CASK – Calcium/calmodulin dependent serine protein kinase in Equus caballus

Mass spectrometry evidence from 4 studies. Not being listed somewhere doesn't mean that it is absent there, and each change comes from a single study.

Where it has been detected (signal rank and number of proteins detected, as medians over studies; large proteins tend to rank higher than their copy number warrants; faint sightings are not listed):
• myofibroblasts [no. 1300 of 3200 (1 study)]
• articular cartilage [no. 1500 of 3000 (1 study)]
• endometrium [no. 1200 of 2000 (1 study)]
• superficial digital flexor tendon [no. 2200 of 4600 (1 study)]
• deep digital flexor tendon [no. 2100 of 3900 (1 study)]
• common digital extensor tendon [no. 2200 of 3800 (1 study)]